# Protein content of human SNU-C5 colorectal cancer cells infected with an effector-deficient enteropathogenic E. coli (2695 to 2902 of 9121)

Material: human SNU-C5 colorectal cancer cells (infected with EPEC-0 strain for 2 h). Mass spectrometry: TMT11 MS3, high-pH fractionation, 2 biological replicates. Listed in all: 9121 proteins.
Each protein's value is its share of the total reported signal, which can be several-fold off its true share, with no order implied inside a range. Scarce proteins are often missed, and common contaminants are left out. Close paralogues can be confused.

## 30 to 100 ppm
• AATF, Protein AATF [Q9NY61]
• ABCB7, Iron-sulfur clusters transporter ABCB7, mitochondrial [O75027]
• ackA, Acetate kinase [P0A6A3] from Escherichia coli
• ACOX1, Peroxisomal acyl-coenzyme A oxidase 1 [Q15067]
• ACSL5, Long-chain-fatty-acid--CoA ligase 5 [Q9ULC5]
• ADAP1, Arf-GAP with dual PH domain-containing protein 1 [O75689]
• AFG2B, ATPase family gene 2 protein homolog B [Q9BVQ7]
• ALG1, Chitobiosyldiphosphodolichol beta-mannosyltransferase [Q9BT22]
• ANO6, Anoctamin-6 [Q4KMQ2]
• APOL2, Apolipoprotein L2 [Q9BQE5]
• ARHGAP35, Rho GTPase-activating protein 35 [Q9NRY4]
• ARID1A, AT-rich interactive domain-containing protein 1A [O14497]
• ARMC10, Armadillo repeat-containing protein 10 [Q8N2F6]
• ATG5, Autophagy protein 5 [Q9H1Y0]
• ATP5MG, ATP synthase F(0) complex subunit g, mitochondrial [O75964]
• ATP5PF, ATP synthase peripheral stalk subunit F6, mitochondrial [P18859]
• ATP6AP2, Renin receptor [O75787]
• ATP6V1F, V-type proton ATPase subunit F [Q16864]
• AURKA, Aurora kinase A [O14965]
• BRK1, Protein BRICK1 [Q8WUW1]
• BROX, BRO1 domain-containing protein BROX [Q5VW32]
• CACTIN, Splicing factor Cactin [Q8WUQ7]
• CDCA2, Cell division cycle-associated protein 2 [Q69YH5]
• CDK4, Cyclin-dependent kinase 4 [P11802]
• CEP43, Centrosomal protein 43 [O95684]
• CLNS1A, Methylosome subunit pICln [P54105]
• CNOT3, CCR4-NOT transcription complex subunit 3 [O75175]
• CNOT9, CCR4-NOT transcription complex subunit 9 [Q92600]
• COPS7B, COP9 signalosome complex subunit 7b [Q9H9Q2]
• COX7C, Cytochrome c oxidase subunit 7C, mitochondrial [P15954]
• CRELD2, Protein disulfide isomerase CRELD2 [Q6UXH1]
• CSTF2, Cleavage stimulation factor subunit 2 [P33240]
• CTSB, Cathepsin B [P07858]
• cysK, Cysteine synthase A [P0ABK5] from Escherichia coli
• DAZAP1, DAZ-associated protein 1 [Q96EP5]
• DDX31, ATP-dependent DNA helicase DDX31 [Q9H8H2]
• DDX51, ATP-dependent RNA helicase DDX51 [Q8N8A6]
• DDX52, Probable ATP-dependent RNA helicase DDX52 [Q9Y2R4]
• DGLUCY, D-glutamate cyclase, mitochondrial [Q7Z3D6]
• DHCR7, 7-dehydrocholesterol reductase [Q9UBM7]
• DIAPH2, Protein diaphanous homolog 2 [O60879]
• DIAPH3, Protein diaphanous homolog 3 [Q9NSV4]
• DNAJC5, DnaJ homolog subfamily C member 5 [Q9H3Z4]
• DRAP1, Dr1-associated corepressor [Q14919]
• EED, Polycomb protein EED [O75530]
• EHBP1, EH domain-binding protein 1 [Q8NDI1]
• EIF2B4, Translation initiation factor eIF2B subunit delta [Q9UI10]
• ELP3, Elongator complex protein 3 [Q9H9T3]
• EMC3, ER membrane protein complex subunit 3 [Q9P0I2]
• ERAL1, GTPase Era, mitochondrial [O75616]
• EXOSC6, Exosome complex component MTR3 [Q5RKV6]
• FAM169A, Soluble lamin-associated protein of 75 kDa [Q9Y6X4]
• FASTKD5, FAST kinase domain-containing protein 5, mitochondrial [Q7L8L6]
• FAT1, Protocadherin Fat 1 [Q14517]
• FAU, Ubiquitin-like FUBI-ribosomal protein eS30 fusion protein [P62861]
• fepA, Ferrienterobactin receptor [P05825] from Escherichia coli
• FLOT1, Flotillin-1 [O75955]
• FNTA, Protein farnesyltransferase/geranylgeranyltransferase type-1 subunit alpha [P49354]
• FOSL1, Fos-related antigen 1 [P15407]
• FRG1, Protein FRG1 [Q14331]
• GABARAPL2, Gamma-aminobutyric acid receptor-associated protein-like 2 [P60520]
• GLB1, Beta-galactosidase [P16278]
• glyS, Glycine--tRNA ligase beta subunit [P00961] from Escherichia coli
• GNB1, Guanine nucleotide-binding protein G(I)/G(S)/G(T) subunit beta-1 [P62873]
• GNG5, Guanine nucleotide-binding protein G(I)/G(S)/G(O) subunit gamma-5 [P63218]
• GNPAT, Dihydroxyacetone phosphate acyltransferase [O15228]
• GSDMD, Gasdermin-D [P57764]
• GTF3C2, General transcription factor 3C polypeptide 2 [Q8WUA4]
• GTF3C5, General transcription factor 3C polypeptide 5 [Q9Y5Q8]
• guaA, GMP synthase [glutamine-hydrolyzing] [P04079] from Escherichia coli
• HACD3, Very-long-chain (3R)-3-hydroxyacyl-CoA dehydratase 3 [Q9P035]
• HEBP2, Heme-binding protein 2 [Q9Y5Z4]
• HMGN4, High mobility group nucleosome-binding domain-containing protein 4 [O00479]
• HNRNPH2, Heterogeneous nuclear ribonucleoprotein H2 [P55795]
• htpG, Chaperone protein HtpG [P0A6Z3] from Escherichia coli
• IDH2, Isocitrate dehydrogenase [NADP], mitochondrial [P48735]
• IFT27, Intraflagellar transport protein 27 homolog [Q9BW83]
• IL18, Interleukin-18 [Q14116]
• ilvC, Ketol-acid reductoisomerase (NADP(+)) [P05793] from Escherichia coli
• IMPA1, Inositol monophosphatase 1 [P29218]
• INPP1, Inositol polyphosphate 1-phosphatase [P49441]
• INTS3, Integrator complex subunit 3 [Q68E01]
• ITSN1, Intersectin-1 [Q15811]
• JPH1, Junctophilin-1 [Q9HDC5]
• KIF14, Kinesin-like protein KIF14 [Q15058]
• KIF1B, Kinesin-like protein KIF1B [O60333]
• LAMP1, Lysosome-associated membrane glycoprotein 1 [P11279]
• LSM14A, Protein LSM14 homolog A [Q8ND56]
• LSS, Lanosterol synthase [P48449]
• LTV1, Protein LTV1 homolog [Q96GA3]
• MAN2A1, Alpha-mannosidase 2 [Q16706]
• MAP2K3, Dual specificity mitogen-activated protein kinase kinase 3 [P46734]
• MAP3K7, Mitogen-activated protein kinase kinase kinase 7 [O43318]
• MAP4K4, Mitogen-activated protein kinase kinase kinase kinase 4 [O95819]
• MED15, Mediator of RNA polymerase II transcription subunit 15 [Q96RN5]
• METTL13, eEF1A lysine and N-terminal methyltransferase [Q8N6R0]
• MGST1, Microsomal glutathione S-transferase 1 [P10620]
• MKLN1, Muskelin [Q9UL63]
• MORC3, MORC family CW-type zinc finger protein 3 [Q14149]
• MRPL19, Large ribosomal subunit protein bL19m [P49406]
• MRPL2, Large ribosomal subunit protein uL2m [Q5T653]
• MRPL20, Large ribosomal subunit protein bL20m [Q9BYC9]
• MRPL30, Large ribosomal subunit protein uL30m [Q8TCC3]
• MRPL43, Large ribosomal subunit protein mL43 [Q8N983]
• MRPS17, Small ribosomal subunit protein uS17m [Q9Y2R5]
• MRPS23, Small ribosomal subunit protein mS23 [Q9Y3D9]
• NARS2, Asparaginyl-tRNA synthetase [Q96I59]
• NCSTN, Nicastrin [Q92542]
• NDUFB5, NADH dehydrogenase [ubiquinone] 1 beta subcomplex subunit 5, mitochondrial [O43674]
• NEDD8, Ubiquitin-like protein NEDD8 [Q15843]
• NFRKB, Nuclear factor related to kappa-B-binding protein [Q6P4R8]
• NLE1, Notchless protein homolog 1 [Q9NVX2]
• NSMCE3, Non-structural maintenance of chromosomes element 3 homolog [Q96MG7]
• NUDT1, Oxidized purine nucleoside triphosphate hydrolase [P36639]
• NUP43, Nucleoporin Nup43 [Q8NFH3]
• ODR4, Protein odr-4 homolog [Q5SWX8]
• ORC5, Origin recognition complex subunit 5 [O43913]
• OSBPL9, Oxysterol-binding protein-related protein 9 [Q96SU4]
• PAFAH1B2, Platelet-activating factor acetylhydrolase IB subunit alpha2 [P68402]
• PALLD, Palladin [Q8WX93]
• PAPSS2, Bifunctional 3'-phosphoadenosine 5'-phosphosulfate synthase 2 [O95340]
• PDIA5, Protein disulfide-isomerase A5 [Q14554]
• PELO, Protein pelota homolog [Q9BRX2]
• pheT, Phenylalanine--tRNA ligase beta subunit [P07395] from Escherichia coli
• PIGT, GPI-anchor transamidase component PIGT [Q969N2]
• PIK3R4, Phosphoinositide 3-kinase regulatory subunit 4 [Q99570]
• pnp, Polyribonucleotide nucleotidyltransferase [P05055] from Escherichia coli
• POLR3B, DNA-directed RNA polymerase III subunit RPC2 [Q9NW08]
• POLR3C, DNA-directed RNA polymerase III subunit RPC3 [Q9BUI4]
• ppa, Inorganic pyrophosphatase [P0A7A9] from Escherichia coli
• PPP1R9B, Neurabin-2 [Q96SB3]
• PPP2R5E, Serine/threonine-protein phosphatase 2A 56 kDa regulatory subunit epsilon isoform [Q16537]
• PPP4C, Serine/threonine-protein phosphatase 4 catalytic subunit [P60510]
• PPP6R1, Serine/threonine-protein phosphatase 6 regulatory subunit 1 [Q9UPN7]
• PPT1, Palmitoyl-protein thioesterase 1 [P50897]
• PRKACA, cAMP-dependent protein kinase catalytic subunit alpha [P17612]
• PSMB8, Proteasome subunit beta type-8 [P28062]
• PSMF1, Proteasome inhibitor PI31 subunit [Q92530]
• PTPN2, Tyrosine-protein phosphatase non-receptor type 2 [P17706]
• pyrG, CTP synthase [P0A7E5] from Escherichia coli
• RAB13, Ras-related protein Rab-13 [P51153]
• RAB22A, Ras-related protein Rab-22A [Q9UL26]
• RAB25, Ras-related protein Rab-25 [P57735]
• RAD23A, UV excision repair protein RAD23 homolog A [P54725]
• RAP1A, Ras-related protein Rap-1A [P62834]
• RBBP4, Histone-binding protein RBBP4 [Q09028]
• RDH11, Retinol dehydrogenase 11 [Q8TC12]
• RELA, Transcription factor p65 [Q04206]
• RIC8A, Chaperone Ric-8A [Q9NPQ8]
• RNASEH2A, Ribonuclease H2 subunit A [O75792]
• RNPS1, RNA-binding protein with serine-rich domain 1 [Q15287]
• RPL22, Large ribosomal subunit protein eL22 [P35268]
• RPL22L1, Ribosomal protein eL22-like [Q6P5R6]
• RPL36A, Large ribosomal subunit protein eL42 [P83881]
• RPL7L1, Ribosomal protein uL30-like [Q6DKI1]
• rpsC, Small ribosomal subunit protein uS3 [P0A7V3] from Escherichia coli
• SAP30BP, SAP30-binding protein [Q9UHR5]
• SCAMP3, Secretory carrier-associated membrane protein 3 [O14828]
• SCYL2, SCY1-like protein 2 [Q6P3W7]
• SDC1, Syndecan-1 [P18827]
• SDHC, Succinate dehydrogenase cytochrome b560 subunit, mitochondrial [Q99643]
• SEPTIN10, Septin-10 [Q9P0V9]
• SF3B6, Splicing factor 3B subunit 6 [Q9Y3B4]
• SLC25A19, Mitochondrial thiamine pyrophosphate carrier [Q9HC21]
• SLC27A4, Long-chain fatty acid transport protein 4 [Q6P1M0]
• SLU7, Pre-mRNA-splicing factor SLU7 [O95391]
• SMAD4, Mothers against decapentaplegic homolog 4 [Q13485]
• SNRPD3, Small nuclear ribonucleoprotein Sm D3 [P62318]
• SNTB2, Beta-2-syntrophin [Q13425]
• SORBS3, Vinexin [O60504]
• SPAG5, Sperm-associated antigen 5 [Q96R06]
• SPCS3, Signal peptidase complex subunit 3 [P61009]
• SPTY2D1, Protein SPT2 homolog [Q68D10]
• SRBD1, S1 RNA-binding domain-containing protein 1 [Q8N5C6]
• SREK1, Splicing regulatory glutamine/lysine-rich protein 1 [Q8WXA9]
• SRFBP1, Serum response factor-binding protein 1 [Q8NEF9]
• SSNA1, Microtubule nucleation factor SSNA1 [O43805]
• SSR4, Translocon-associated protein subunit delta [P51571]
• STAM2, Signal transducing adapter molecule 2 [O75886]
• STAU2, Double-stranded RNA-binding protein Staufen homolog 2 [Q9NUL3]
• STK38L, Serine/threonine-protein kinase 38-like [Q9Y2H1]
• STK39, STE20/SPS1-related proline-alanine-rich protein kinase [Q9UEW8]
• STXBP2, Syntaxin-binding protein 2 [Q15833]
• SUMO1, Small ubiquitin-related modifier 1 [P63165]
• SYF2, Pre-mRNA-splicing factor SYF2 [O95926]
• TAF15, TATA-binding protein-associated factor 2N [Q92804]
• TBC1D10A, TBC1 domain family member 10A [Q9BXI6]
• THUMPD3, tRNA (guanine(6)-N(2))-methyltransferase THUMP3 [Q9BV44]
• TIGAR, Fructose-2,6-bisphosphatase TIGAR [Q9NQ88]
• TK1, Thymidine kinase, cytosolic [P04183]
• TMSB10, Thymosin beta-10 [P63313]
• TNPO2, Transportin-2 [O14787]
• TPM2, Tropomyosin beta chain [P07951]
• TRAM1, Translocating chain-associated membrane protein 1 [Q15629]
• TRUB1, Pseudouridylate synthase TRUB1 [Q8WWH5]
• TXN2, Thioredoxin, mitochondrial [Q99757]
• TYMS, Thymidylate synthase [P04818]
• UBE2G1, Ubiquitin-conjugating enzyme E2 G1 [P62253]
• UBE2H, Ubiquitin-conjugating enzyme E2 H [P62256]
• UBE2V1, Ubiquitin-conjugating enzyme E2 variant 1 [Q13404]
• UBQLN4, Ubiquilin-4 [Q9NRR5]
• URB2, Unhealthy ribosome biogenesis protein 2 homolog [Q14146]
• URGCP, Up-regulator of cell proliferation [Q8TCY9]
• VPS33A, Vacuolar protein sorting-associated protein 33A [Q96AX1]
• WDR18, WD repeat-containing protein 18 [Q9BV38]
• WDR77, Methylosome protein WDR77 [Q9BQA1]
• yncE, Uncharacterized protein YncE [P76116] from Escherichia coli
• YY1, Transcriptional repressor protein YY1 [P25490]